## Plasmodium falciparum PF3D7_1439000 Copper transport protein [Q8IL79]

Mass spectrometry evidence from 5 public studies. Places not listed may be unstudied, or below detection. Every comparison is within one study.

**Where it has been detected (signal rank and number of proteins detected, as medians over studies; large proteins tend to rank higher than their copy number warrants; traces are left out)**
* gametocytes [rank 1100 of 4300 (1 study)]
* cultured cells [rank 1300 of 3800 (2 studies, 1200 to 1400)]
* asexual blood stage (Plasmodium falciparum with Homo sapiens) [rank 1600 of 5900 (1 study)]

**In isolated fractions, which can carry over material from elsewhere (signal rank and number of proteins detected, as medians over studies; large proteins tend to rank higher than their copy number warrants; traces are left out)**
* gametocytes, 25-35% sucrose fraction [rank 220 of 1600 (1 study)]
* gametocytes, 35-45% sucrose fraction [rank 450 of 1700 (1 study)]
* gametocytes, 45-60% sucrose fraction [rank 500 of 1700 (1 study)]

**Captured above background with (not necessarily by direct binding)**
* probe 1590 pull-down vs DMSO control — probe pull-downs from saponin-freed Plasmodium falciparum 3D7 blood-stage parasites — quantified only in probe 1590 (n=3)
* probe 1591 pull-down vs DMSO control — probe pull-downs from saponin-freed Plasmodium falciparum 3D7 blood-stage parasites — quantified only in probe 1591 (n=3)